Title: Proteome of Zymomonas mobilis ZM4 growing anaerobically in rich glucose medium (rows 1–463 of 1389)

Zymomonas mobilis ZM4 is an ethanol-producing alphaproteobacterium. Here it was grown without oxygen in bioreactors on a rich medium of yeast extract, phosphate buffer and glucose. Cells were harvested in active growth, when half the glucose was still left. Z. mobilis breaks down glucose by the Entner–Doudoroff pathway and turns pyruvate into ethanol with pyruvate decarboxylase and alcohol dehydrogenase.

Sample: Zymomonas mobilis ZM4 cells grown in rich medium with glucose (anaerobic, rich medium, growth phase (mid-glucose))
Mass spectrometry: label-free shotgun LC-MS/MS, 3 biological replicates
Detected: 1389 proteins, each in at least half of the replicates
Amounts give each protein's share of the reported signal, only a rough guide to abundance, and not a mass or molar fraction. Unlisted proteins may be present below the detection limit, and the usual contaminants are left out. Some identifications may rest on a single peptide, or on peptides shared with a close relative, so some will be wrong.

ZMO0152 – Pyruvate kinase | 18000 ppm
tuf – Elongation factor Tu | 17000 ppm
gap – Glyceraldehyde-3-phosphate dehydrogenase | 17000 ppm
pdc – Pyruvate decarboxylase | 17000 ppm
fusA – Elongation factor G | 15000 ppm
groEL – Chaperonin GroEL | 15000 ppm
dnaK – Chaperone protein DnaK | 13000 ppm
pgk – Phosphoglycerate kinase | 13000 ppm
edd – Phosphogluconate dehydratase | 13000 ppm
rpoC – DNA-directed RNA polymerase subunit beta' | 13000 ppm
rpoB – DNA-directed RNA polymerase subunit beta | 13000 ppm
atpD – ATP synthase subunit beta | 12000 ppm
eno – Enolase | 10000 ppm
ZMO1798 – 30S ribosomal protein S1 | 9400 ppm
zwf – Glucose-6-phosphate 1-dehydrogenase | 8700 ppm
tig – Trigger factor | 8700 ppm
atpA – ATP synthase subunit alpha | 8000 ppm
gpmA – 2,3-bisphosphoglycerate-dependent phosphoglycerate mutase | 7900 ppm
ZMO1321 | 7700 ppm
gfo – Glucose--fructose oxidoreductase | 7500 ppm
adhB – Alcohol dehydrogenase 2 | 7500 ppm
pnp – Polyribonucleotide nucleotidyltransferase | 7300 ppm
ZMO1354 – OmpA/MotB domain protein | 7300 ppm
rpsD – Small ribosomal subunit protein uS4 | 7200 ppm
rpsB – Small ribosomal subunit protein uS2 | 7200 ppm
rpsC – Small ribosomal subunit protein uS3 | 6700 ppm
rplY – Large ribosomal subunit protein bL25 | 6700 ppm
rplB – Large ribosomal subunit protein uL2 | 6200 ppm
rplI – Large ribosomal subunit protein bL9 | 6100 ppm
ZMO1000 | 6100 ppm
ZMO0279 – Cold-shock DNA-binding domain protein | 6000 ppm
ilvC – Ketol-acid reductoisomerase (NADP(+)) | 6000 ppm
pgi – Glucose-6-phosphate isomerase | 5900 ppm
infB – Translation initiation factor IF-2 | 5700 ppm
ZMO1490 – Outer membrane protein beta-barrel domain-containing protein | 5600 ppm
ZMO0883 | 5300 ppm
rpsE – Small ribosomal subunit protein uS5 | 5300 ppm
glk – Glucokinase | 5200 ppm
ZMO1491 – Outer membrane protein beta-barrel domain-containing protein | 5200 ppm
rplD – Large ribosomal subunit protein uL4 | 5200 ppm
rplA – Large ribosomal subunit protein uL1 | 5000 ppm
eda – 2-dehydro-3-deoxy-phosphogluconate aldolase | 5000 ppm
rpsG – Small ribosomal subunit protein uS7 | 5000 ppm
tsf – Elongation factor Ts | 4900 ppm
rplC – Large ribosomal subunit protein uL3 | 4700 ppm
ZMO1471 | 4700 ppm
rplF – Large ribosomal subunit protein uL6 | 4700 ppm
rpsP – Small ribosomal subunit protein bS16 | 4200 ppm
rplK – Large ribosomal subunit protein uL11 | 4200 ppm
ZMO1407 | 4200 ppm
ZMO1891 – Threonine synthase | 4100 ppm
rplL – Large ribosomal subunit protein bL12 | 4100 ppm
ZMO0493 – Glutamine synthetase | 3900 ppm
alaS – Alanine--tRNA ligase | 3900 ppm
ZMO0342 – Aminotransferase | 3900 ppm
ZMO0556 | 3800 ppm
ZMO0837 | 3800 ppm
glyA – Serine hydroxymethyltransferase | 3800 ppm
metK – S-adenosylmethionine synthase | 3800 ppm
rpsM – Small ribosomal subunit protein uS13 | 3600 ppm
hisD – Histidinol dehydrogenase | 3600 ppm
rplN – Large ribosomal subunit protein uL14 | 3500 ppm
rplE – Large ribosomal subunit protein uL5 | 3500 ppm
argG – Argininosuccinate synthase | 3500 ppm
rpoA – DNA-directed RNA polymerase subunit alpha | 3400 ppm
ZMO2002 | 3400 ppm
carB – Carbamoyl phosphate synthase large chain | 3400 ppm
ZMO0166 | 3400 ppm
ZMO1417 – DEAD/DEAH box helicase domain protein | 3400 ppm
ZMO0973 – Hopanoid biosynthesis associated radical SAM protein HpnJ | 3300 ppm
ZMO1424 | 3300 ppm
rplO – Large ribosomal subunit protein uL15 | 3200 ppm
fhs – Formate--tetrahydrofolate ligase | 3000 ppm
ZMO1776 – Aminopeptidase | 3000 ppm
gnl – Gluconolactonase | 3000 ppm
rplV – Large ribosomal subunit protein uL22 | 3000 ppm
rplX – Large ribosomal subunit protein uL24 | 3000 ppm
ZMO0676 | 2900 ppm
rplS – Large ribosomal subunit protein bL19 | 2900 ppm
ZMO0687 – Thiamine pyrophosphate protein TPP binding domain protein | 2800 ppm
ZMO1309 | 2800 ppm
pheT – Phenylalanine--tRNA ligase beta subunit | 2800 ppm
rpsK – Small ribosomal subunit protein uS11 | 2800 ppm
ahcY – Adenosylhomocysteinase | 2700 ppm
frk – Fructokinase | 2700 ppm
rpsH – Small ribosomal subunit protein uS8 | 2700 ppm
ZMO1996 | 2700 ppm
ZMO1653 – Aspartokinase | 2600 ppm
aspS – Aspartate--tRNA(Asp/Asn) ligase | 2600 ppm
ZMO0187 – Phospho-2-dehydro-3-deoxyheptonate aldolase | 2600 ppm
ZMO0662 – Adenylosuccinate lyase | 2600 ppm
ZMO0408 | 2500 ppm
gatA – Glutamyl-tRNA(Gln) amidotransferase subunit A | 2500 ppm
ZMO0874 – Hopanoid biosynthesis associated radical SAM protein HpnH | 2500 ppm
ZMO1117 – Glutamate synthase [NADPH] large chain | 2500 ppm
ZMO1019 – Deoxyhypusine synthase-like protein | 2400 ppm
leuS – Leucine--tRNA ligase | 2400 ppm
ZMO1137 – Phosphoserine phosphatase | 2400 ppm
ZMO0339 – Phosphomannomutase | 2400 ppm
purL – Phosphoribosylformylglycinamidine synthase subunit PurL | 2400 ppm
ZMO0884 | 2400 ppm
proS – Proline--tRNA ligase | 2400 ppm
ZMO1694 – TonB-dependent receptor | 2300 ppm
rplQ – Large ribosomal subunit protein bL17 | 2300 ppm
rplW – Large ribosomal subunit protein uL23 | 2300 ppm
ZMO1109 – Tetratricopeptide repeat protein | 2300 ppm
ZMO1496 | 2300 ppm
rplP – Large ribosomal subunit protein uL16 | 2200 ppm
ZMO0193 | 2200 ppm
ileS – Isoleucine--tRNA ligase | 2200 ppm
rplJ – Large ribosomal subunit protein uL10 | 2100 ppm
guaA – GMP synthase [glutamine-hydrolyzing] | 2100 ppm
valS – Valine--tRNA ligase | 2100 ppm
ZMO0234 – Probable periplasmic serine endoprotease DegP-like | 2100 ppm
groES – Co-chaperonin GroES | 2100 ppm
ZMO0585 | 2100 ppm
leuB – 3-isopropylmalate dehydrogenase | 2000 ppm
ispG – 4-hydroxy-3-methylbut-2-en-1-yl diphosphate synthase (flavodoxin) | 2000 ppm
purA – Adenylosuccinate synthetase | 2000 ppm
ZMO1519 | 2000 ppm
ZMO1478 | 2000 ppm
gltX2 – Glutamate--tRNA ligase 2 | 1900 ppm
rpmE – Large ribosomal subunit protein bL31 | 1900 ppm
rpsF – Small ribosomal subunit protein bS6 | 1900 ppm
tolB – Tol-Pal system protein TolB | 1900 ppm
ZMO1347 – Aromatic amino acid beta-eliminating lyase/threonine aldolase | 1900 ppm
ZMO0611 – Flagellar hook protein FlgE | 1900 ppm
ZMO1692 – Enoyl-[acyl-carrier-protein] reductase [NADH] | 1900 ppm
ZMO0467 – Parvulin-like PPIase | 1900 ppm
gatB – Aspartyl/glutamyl-tRNA(Asn/Gln) amidotransferase subunit B | 1900 ppm
rpmB – Large ribosomal subunit protein bL28 | 1800 ppm
ZMO0027 | 1800 ppm
ZMO0183 | 1800 ppm
ZMO1623 | 1800 ppm
dapD – 2,3,4,5-tetrahydropyridine-2,6-dicarboxylate N-succinyltransferase | 1800 ppm
ZMO0244 – Histone family protein DNA-binding protein | 1800 ppm
ZMO0903 | 1800 ppm
ispH – 4-hydroxy-3-methylbut-2-enyl diphosphate reductase | 1800 ppm
ZMO0980 – Beta sliding clamp | 1700 ppm
clpX – ATP-dependent Clp protease ATP-binding subunit ClpX | 1700 ppm
pyrG – CTP synthase | 1700 ppm
acpP – Acyl carrier protein | 1700 ppm
ZMO0913 – Branched-chain-amino-acid aminotransferase | 1700 ppm
atpG – ATP synthase gamma chain | 1700 ppm
ZMO0843 | 1700 ppm
ZMO1113 – FAD-dependent pyridine nucleotide-disulfide oxidoreductase | 1700 ppm
ZMO0722 – Endothelin-converting enzyme 1 | 1700 ppm
ZMO1583 | 1700 ppm
ZMO0724 | 1600 ppm
grpE – Protein GrpE | 1600 ppm
purC – Phosphoribosylaminoimidazole-succinocarboxamide synthase | 1600 ppm
ZMO1278 – 3-oxoacyl-[acyl-carrier-protein] synthase 2 | 1600 ppm
ZMO1422 – Peptidase M16 domain protein | 1600 ppm
thrS – Threonine--tRNA ligase | 1600 ppm
ZMO1716 – Biopolymer transport protein ExbB | 1600 ppm
ZMO0376 | 1500 ppm
ZMO2004 | 1500 ppm
ZMO1912 | 1500 ppm
leuC – 3-isopropylmalate dehydratase large subunit | 1500 ppm
cysI – Sulfite reductase [NADPH] hemoprotein beta-component | 1500 ppm
ZMO0543 – Aconitate hydratase A | 1500 ppm
ZMO1771 – Iron-containing alcohol dehydrogenase | 1500 ppm
ZMO0878 | 1500 ppm
ZMO0202 – Methyl-accepting chemotaxis sensory transducer | 1400 ppm
ZMO1570 – Formate acetyltransferase | 1400 ppm
ZMO0671 | 1400 ppm
ZMO1222 – 3-oxoacyl-[acyl-carrier-protein] reductase | 1400 ppm
ZMO2003 | 1400 ppm
ZMO0247 – Heat shock protein HslVU, ATPase subunit HslU | 1400 ppm
rplR – Large ribosomal subunit protein uL18 | 1400 ppm
ZMO0485 – Acyl-CoA dehydrogenase domain protein | 1400 ppm
ZMO1557 | 1400 ppm
ZMO1468 – Uncharacterized protein | 1400 ppm
frr – Ribosome-recycling factor | 1400 ppm
ZMO1034 – Calcium-binding EF-hand-containing protein | 1300 ppm
serS – Serine--tRNA ligase | 1300 ppm
ZMO0709 | 1300 ppm
ZMO1652 – 2-nitropropane dioxygenase NPD | 1300 ppm
ZMO1609 – Uncharacterized protein | 1300 ppm
sucC – Succinate--CoA ligase [ADP-forming] subunit beta | 1300 ppm
rpsQ – Small ribosomal subunit protein uS17 | 1200 ppm
ZMO1488 | 1200 ppm
rplT – Large ribosomal subunit protein bL20 | 1200 ppm
ZMO0318 – Short-chain dehydrogenase/reductase SDR | 1200 ppm
hisC – Histidinol-phosphate aminotransferase | 1200 ppm
cysJ – Sulfite reductase [NADPH] flavoprotein alpha-component | 1200 ppm
ZMO1207 – Nitrilase/cyanide hydratase and apolipoprotein N-acyltransferase | 1200 ppm
dapA – 4-hydroxy-tetrahydrodipicolinate synthase | 1200 ppm
ZMO0773 – Peptidyl-prolyl cis-trans isomerase | 1200 ppm
ZMO0735 – Biotin carboxylase | 1200 ppm
pdhB – Pyruvate dehydrogenase E1 component subunit beta | 1200 ppm
ZMO0474 | 1200 ppm
secA – Protein translocase subunit SecA | 1200 ppm
ZMO1479 – Electron transfer flavoprotein subunit alpha | 1200 ppm
ZMO0405 – ATP-dependent Clp protease, ATP-binding subunit clpA | 1200 ppm
argH – Argininosuccinate lyase | 1200 ppm
ZMO1025 – Anaerobic ribonucleoside-triphosphate reductase | 1100 ppm
ilvD – Dihydroxy-acid dehydratase | 1100 ppm
ZMO1480 – Electron transfer flavoprotein subunit beta | 1100 ppm
ZMO1779 – Antibiotic biosynthesis monooxygenase | 1100 ppm
ZMO1092 | 1100 ppm
aroA – 3-phosphoshikimate 1-carboxyvinyltransferase | 1100 ppm
ZMO1348 | 1100 ppm
adhA – Alcohol dehydrogenase 1 | 1100 ppm
ZMO0692 | 1100 ppm
greA – Transcription elongation factor GreA | 1100 ppm
ZMO0704 – AMP-dependent synthetase and ligase | 1100 ppm
ZMO0847 – Carbohydrate-selective porin OprB | 1100 ppm
ZMO1508 | 1100 ppm
ZMO0090 – Short-chain dehydrogenase/reductase SDR | 1100 ppm
efp – Elongation factor P | 1100 ppm
ZMO1733 – Transcriptional regulator, LysR family | 1100 ppm
ZMO0890 | 1100 ppm
ZMO1148 | 1100 ppm
ZMO1345 – Aminopeptidase N | 1100 ppm
ZMO1075 | 1100 ppm
pdxH – Pyridoxine/pyridoxamine 5'-phosphate oxidase | 1000 ppm
ZMO1275 – Threonine dehydratase | 1000 ppm
ZMO1686 – tRNA synthetase class II (G H P and S) | 1000 ppm
ZMO0855 – Polyprenyl synthetase | 1000 ppm
ZMO1717 – TonB family protein | 1000 ppm
thiG – Thiazole synthase | 1000 ppm
ZMO1444 | 990 ppm
ZMO0329 – Inositol-1-monophosphatase | 980 ppm
leuD – 3-isopropylmalate dehydratase small subunit | 980 ppm
rpmA – Large ribosomal subunit protein bL27 | 980 ppm
ZMO0120 – Dihydroorotate dehydrogenase | 970 ppm
ZMO1039 – Ribonucleoside-diphosphate reductase | 970 ppm
ZMO1757 – Gluconokinase | 970 ppm
rpsN – Small ribosomal subunit protein uS14 | 970 ppm
ZMO1727 – Aminotransferase | 960 ppm
rpsT – Small ribosomal subunit protein bS20 | 960 ppm
rpmG – Large ribosomal subunit protein bL33 | 950 ppm
ZMO0483 – Homoserine dehydrogenase | 950 ppm
adk – Adenylate kinase | 950 ppm
ZMO1135 – Peptidase U62 modulator of DNA gyrase | 940 ppm
topA – DNA topoisomerase 1 | 930 ppm
ZMO1955 – malate dehydrogenase (oxaloacetate-decarboxylating) | 920 ppm
ZMO0220 – Ferredoxin | 920 ppm
ZMO0176 – Transketolase | 900 ppm
ZMO1659 | 900 ppm
ZMO0153 – Probable transcriptional regulatory protein ZMO0153 | 900 ppm
ZMO1866 – Beta-lactamase domain protein | 900 ppm
ZMO1107 – Transcriptional regulator, AsnC family | 880 ppm
aroB – 3-dehydroquinate synthase | 880 ppm
dxs2 – 1-deoxy-D-xylulose-5-phosphate synthase 2 | 870 ppm
ZMO1721 – Glyoxalase/bleomycin resistance protein/dioxygenase | 860 ppm
ZMO1895 – PfkB domain protein | 860 ppm
carA – Carbamoyl phosphate synthase small chain | 860 ppm
ZMO0409 | 850 ppm
ZMO0976 – Mutant aldo/keto reductase | 850 ppm
ZMO0905 – Periplasmic glucan biosynthesis protein MdoG | 850 ppm
rpmI – Large ribosomal subunit protein bL35 | 850 ppm
ZMO2015 – ComF family protein | 840 ppm
ZMO0684 – CRISPR-associated protein, Csy3 family | 840 ppm
ZMO0669 | 840 ppm
ZMO1511 – DUF4167 domain-containing protein | 840 ppm
rpsO – Small ribosomal subunit protein uS15 | 840 ppm
ZMO0142 – Pyridoxal phosphate homeostasis protein | 830 ppm
lepA – Elongation factor 4 | 820 ppm
ZMO0257 – Two component transcriptional regulator, winged helix family | 820 ppm
ZMO0169 – Short-chain dehydrogenase/reductase SDR | 810 ppm
rpoZ – DNA-directed RNA polymerase subunit omega | 800 ppm
purD – Phosphoribosylamine--glycine ligase | 800 ppm
ZMO0567 | 790 ppm
ZMO1142 – Thioredoxin reductase | 790 ppm
ZMO1060 – Superoxide dismutase | 780 ppm
rpsR – Small ribosomal subunit protein bS18 | 780 ppm
ZMO0327 – Sulfurtransferase | 780 ppm
ZMO0544 – Isocitrate dehydrogenase [NADP] | 770 ppm
ZMO0453 | 770 ppm
ZMO1927 – Signal peptide peptidase SppA, 67K type | 770 ppm
ZMO0278 – 3'-5' exonuclease | 770 ppm
ZMO1124 – Two component, sigma54 specific, transcriptional regulator, Fis family | 770 ppm
clpP – ATP-dependent Clp protease proteolytic subunit | 770 ppm
purQ – Phosphoribosylformylglycinamidine synthase subunit PurQ | 770 ppm
ZMO0945 – Aldose 1-epimerase | 760 ppm
ZMO1270 – 8-amino-7-oxononanoate synthase | 760 ppm
ZMO0819 – UDP-glucose 6-dehydrogenase | 750 ppm
dxr – 1-deoxy-D-xylulose 5-phosphate reductoisomerase | 750 ppm
ZMO0435 – 17 kDa surface antigen | 750 ppm
ZMO1767 – UTP--glucose-1-phosphate uridylyltransferase | 750 ppm
rplU – Large ribosomal subunit protein bL21 | 750 ppm
ZMO1507 | 740 ppm
ZMO0344 – Peptidase U62 modulator of DNA gyrase | 730 ppm
ZMO1147 – Outer membrane chaperone Skp (OmpH) | 730 ppm
ZMO0844 – Sporulation domain protein | 730 ppm
ZMO1180 | 730 ppm
ZMO1871 | 730 ppm
glmS – Glutamine--fructose-6-phosphate aminotransferase [isomerizing] | 730 ppm
pdhA – Pyruvate dehydrogenase E1 component subunit alpha | 720 ppm
ZMO1879 – Delta-aminolevulinic acid dehydratase | 720 ppm
ZMO0756 – TPR repeat-containing protein | 710 ppm
pdhC – Dihydrolipoyllysine-residue acetyltransferase component of pyruvate dehydrogenase complex | 710 ppm
ZMO1544 – Cobaltochelatase subunit CobS | 710 ppm
pyrH – Uridylate kinase | 710 ppm
ZMO1707 | 710 ppm
ZMO0792 – Dihydroorotase | 700 ppm
ZMO0806 – Leucyl aminopeptidase | 700 ppm
murA – UDP-N-acetylglucosamine 1-carboxyvinyltransferase | 700 ppm
ZMO0987 | 700 ppm
ZMO1300 – Uncharacterized protein | 690 ppm
ZMO0144 – L-aspartate oxidase | 690 ppm
pheS – Phenylalanine--tRNA ligase alpha subunit | 690 ppm
ZMO0748 – Cysteine synthase | 690 ppm
ZMO1899 | 680 ppm
ZMO1410 – Bacterioferritin | 680 ppm
ZMO1963 – Citrate synthase | 670 ppm
ZMO1732 – Alkyl hydroperoxide reductase C | 670 ppm
ZMO0994 – Late embryogenesis abundant protein | 660 ppm
proA – Gamma-glutamyl phosphate reductase | 660 ppm
ZMO0475 – Riboflavin synthase | 660 ppm
dapB – 4-hydroxy-tetrahydrodipicolinate reductase | 660 ppm
ZMO1542 – Single-stranded DNA-binding protein | 660 ppm
argJ – Arginine biosynthesis bifunctional protein ArgJ | 650 ppm
ZMO1754 – Aldehyde Dehydrogenase | 650 ppm
ZMO1685 – D-3-phosphoglycerate dehydrogenase | 640 ppm
recA – Protein RecA | 640 ppm
ZMO1251 – DUF3617 family protein | 640 ppm
ZMO1409 – Inositol monophosphatase | 640 ppm
surE – 5'-nucleotidase SurE | 640 ppm
argB – Acetylglutamate kinase | 640 ppm
ZMO1640 | 640 ppm
ZMO1133 – Carbonic anhydrase | 630 ppm
ZMO1522 – TonB-dependent receptor | 630 ppm
folD – Bifunctional protein FolD | 630 ppm
gltX1 – Glutamate--tRNA ligase 1 | 630 ppm
ZMO1763 – Uncharacterized protein | 630 ppm
ZMO1369 – Agmatine deiminase | 620 ppm
hisA – 1-(5-phosphoribosyl)-5-[(5-phosphoribosylamino)methylideneamino] imidazole-4-carboxamide isomerase | 620 ppm
murB – UDP-N-acetylenolpyruvoylglucosamine reductase | 610 ppm
ZMO1116 – Glutamate synthase, small subunit | 600 ppm
ZMO1139 – Acetolactate synthase | 600 ppm
ZMO1925 – Peptidase U32 | 600 ppm
ZMO0332 | 600 ppm
lysA – Diaminopimelate decarboxylase | 590 ppm
ZMO1223 – Malonyl CoA-acyl carrier protein transacylase | 590 ppm
ZMO0004 | 590 ppm
ZMO0797 – Short-chain dehydrogenase/reductase SDR | 590 ppm
ZMO1934 – N-6 DNA methylase | 590 ppm
infC – Translation initiation factor IF-3 | 590 ppm
obg – GTPase Obg | 580 ppm
ZMO0965 – Efflux pump membrane protein | 580 ppm
ZMO1518 – Inositol monophosphatase | 580 ppm
ZMO0911 – Polysaccharide export protein | 580 ppm
ZMO0857 – Cytoplasmic protein | 580 ppm
ZMO1764 – ErfK/YbiS/YcfS/YnhG family protein | 570 ppm
ZMO0221 – Transcriptional regulator, CarD family | 570 ppm
cysS – Cysteine--tRNA ligase | 570 ppm
ZMO0468 | 570 ppm
ZMO1184 – Electron transfer flavoprotein-ubiquinone oxidoreductase | 570 ppm
ZMO0355 | 570 ppm
ZMO1684 – phosphoserine transaminase | 560 ppm
lpd – Dihydrolipoyl dehydrogenase | 560 ppm
rpsU – Small ribosomal subunit protein bS21 | 560 ppm
ZMO1690 – Chaperone DnaJ domain protein | 560 ppm
ZMO1047 – Phosphate-binding protein PstS | 550 ppm
ZMO1715 – Biopolymer transport protein ExbD/TolR | 540 ppm
ZMO1421 | 540 ppm
ZMO1619 – GatB/YqeY domain-containing protein | 540 ppm
ZMO0712 | 540 ppm
tyrS – Tyrosine--tRNA ligase | 540 ppm
ZMO1993 – Alcohol dehydrogenase GroES domain protein | 530 ppm
glf – Glucose facilitated diffusion protein | 530 ppm
trpA – Tryptophan synthase alpha chain | 530 ppm
ZMO0491 – Peptidase M24 | 520 ppm
ZMO1272 – Succinylglutamic semialdehyde dehydrogenase | 520 ppm
ZMO0449 – Ancillary SecYEG translocon subunit/Cell division coordinator CpoB TPR domain-containing protein | 510 ppm
ZMO0157 – D-isomer specific 2-hydroxyacid dehydrogenase NAD-binding protein | 510 ppm
ZMO1657 – Tol-pal system protein YbgF | 510 ppm
ZMO0876 – Hopanoid biosynthesis associated membrane protein HpnM | 510 ppm
thiC – Phosphomethylpyrimidine synthase | 510 ppm
atpH – ATP synthase subunit delta | 500 ppm
ZMOp32x023 | 500 ppm
ZMO0740 – CsbD family protein | 500 ppm
ZMOp39x008 | 500 ppm
ZMO1167 – Peptidase S15 | 490 ppm
accA – Acetyl-coenzyme A carboxylase carboxyl transferase subunit alpha | 490 ppm
hisG – ATP phosphoribosyltransferase | 490 ppm
ZMO0407 – GcrA cell cycle regulator | 490 ppm
ZMO0242 – H+transporting two-sector ATPase delta/epsilon subunit | 490 ppm
ZMO1089 – serine-type D-Ala-D-Ala carboxypeptidase | 490 ppm
prfA – Peptide chain release factor 1 | 480 ppm
ZMO1384 | 480 ppm
ZMO1442 – Glucosamine inositolphosphorylceramide transferase 1 N-terminal domain-containing protein | 480 ppm
hcp – Hydroxylamine reductase | 480 ppm
fabZ – 3-hydroxyacyl-[acyl-carrier-protein] dehydratase FabZ | 470 ppm
ZMO1411 | 470 ppm
ZMO1214 – DEAD-box ATP-dependent RNA helicase RhpA | 470 ppm
ZMO1740 – Glutathione peroxidase | 470 ppm
pdxA – 4-hydroxythreonine-4-phosphate dehydrogenase | 460 ppm
ZMO0827 | 460 ppm
ZMO0582 – tetrahydrofolate synthase | 460 ppm
ZMO0804 | 460 ppm
ZMO0251 – Endoribonuclease L-PSP | 460 ppm
ispDF – Bifunctional enzyme IspD/IspF | 450 ppm
ZMO1374 – NAD-dependent epimerase/dehydratase | 450 ppm
ZMO0441 – ATP12 ATPase | 450 ppm
ZMO1959 – Apolipoprotein A1/A4/E | 450 ppm
glyQ – Glycine--tRNA ligase alpha subunit | 440 ppm
ZMO1449 – Mannitol dehydrogenase domain protein | 440 ppm
glmU – Bifunctional protein GlmU | 440 ppm
ZMO1689 – Dihydroorotase, multifunctional complex type | 440 ppm
ZMO1885 – NADH:flavin oxidoreductase/NADH oxidase | 440 ppm
ZMO1812 | 440 ppm
ZMO1415 – Scaffold protein Nfu/NifU | 440 ppm
ZMO1100 – Nucleotidyl transferase | 440 ppm
ZMO0576 – Pseudouridine synthase | 440 ppm
rlmN – Dual-specificity RNA methyltransferase RlmN | 440 ppm
mnmA – tRNA-specific 2-thiouridylase MnmA | 430 ppm
ZMO1844 – Oxidoreductase domain protein | 430 ppm
ZMO0693 – OsmC family protein | 430 ppm
ZMO0499 – Penicillin-binding protein, 1A family | 420 ppm
ZMO1498 – Histidine triad (HIT) protein | 420 ppm
glmM – Phosphoglucosamine mutase | 420 ppm
ZMO0128 – TonB-dependent receptor | 410 ppm
ZMO0587 – Orotidine 5'-phosphate decarboxylase | 410 ppm
infA – Translation initiation factor IF-1 | 410 ppm
ZMO1897 | 410 ppm
ZMO1556 – Glutamate--cysteine ligase | 410 ppm
ZMO0971 – Adenine deaminase | 410 ppm
ZMO1323 – histidine kinase | 410 ppm
murC – UDP-N-acetylmuramate--L-alanine ligase | 410 ppm
ZMO1745 – Methionine synthase | 410 ppm
ZMO1429 – RND efflux system, outer membrane lipoprotein, NodT family | 410 ppm
ZMO0198 | 410 ppm
ZMO0635 – Flagellar motor switch protein FliG | 410 ppm
ZMO1430 – Efflux transporter, RND family, MFP subunit | 400 ppm
ddl – D-alanine--D-alanine ligase | 400 ppm
pdxJ – Pyridoxine 5'-phosphate synthase | 400 ppm
thrB – Homoserine kinase | 400 ppm
murG – UDP-N-acetylglucosamine--N-acetylmuramyl-(pentapeptide) pyrophosphoryl-undecaprenol N-acetylglucosamine transferase | 400 ppm
mutS – DNA mismatch repair protein MutS | 400 ppm
ZMO0918 – Catalase | 390 ppm
ZMO1758 | 390 ppm
rimO – Ribosomal protein uS12 methylthiotransferase RimO | 390 ppm
ZMO1412 – Transcriptional regulator, MucR family | 390 ppm
ZMO0286 – 26 kDa periplasmic immunogenic protein | 390 ppm
proB – Glutamate 5-kinase | 390 ppm
ZMO1529 – Efflux transporter, RND family, MFP subunit | 390 ppm
ZMO0452 – Pyrrolo-quinoline quinone | 390 ppm
ZMO0232 – RNA methyltransferase, TrmH family, group 3 | 390 ppm
ZMO0414 – MJ0042 family finger-like protein | 390 ppm
ZMO1845 – PhnA protein | 390 ppm
ZMO0423 – FeS assembly protein SufB | 380 ppm
ZMO1388 – Glutathione hydrolase proenzyme | 380 ppm
ZMO0719 – Lytic transglycosylase catalytic | 380 ppm
rpmC – Large ribosomal subunit protein uL29 | 380 ppm
ZMO1136 – Cytochrome-c peroxidase | 380 ppm
ZMO0734 | 380 ppm
ZMO0570 | 370 ppm
ZMO1312 – Parvulin-like PPIase | 370 ppm
ZMO0179 – fructose-bisphosphate aldolase | 370 ppm
dapF – Diaminopimelate epimerase | 370 ppm
ZMO1198 – 5-aminolevulinate synthase | 370 ppm
ZMO1396 – Uncharacterized protein | 370 ppm
ZMO1009 – SapC family protein | 370 ppm
ZMO1299 – Capsular polysaccharide biosynthesis protein | 360 ppm
ZMO0427 – Cysteine desulfurase | 360 ppm
yidC – Membrane protein insertase YidC | 350 ppm
ZMO1408 – Peptidase S9B dipeptidylpeptidase IV domain protein | 350 ppm
ZMO0111 – ABC transporter related protein | 350 ppm
ZMO1718 – Uncharacterized protein | 350 ppm

Enzymes of glucose breakdown and ethanol formation are prominent among the most abundant proteins: pyruvate kinase, glyceraldehyde-3-phosphate dehydrogenase, pyruvate decarboxylase, phosphogluconate dehydratase, KDPG aldolase, glucose-6-phosphate dehydrogenase and alcohol dehydrogenase 2. Elongation factors, RNA polymerase subunits, chaperones and ribosomal proteins fill most of the rest of the top. Glucose–fructose oxidoreductase, a periplasmic enzyme typical of Z. mobilis, also ranks high.